# thbs4b (Thrombospondin-4-B) in Danio rerio [Q8JGW0]

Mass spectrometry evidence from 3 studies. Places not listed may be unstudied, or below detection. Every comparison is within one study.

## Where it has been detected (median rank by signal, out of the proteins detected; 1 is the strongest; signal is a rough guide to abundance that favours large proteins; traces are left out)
• embryo	no. 1700 of 7700 (1 study)
• larval trunk	no. 1600 of 5700 (1 study)
• larva	no. 2000 of 6000 (1 study)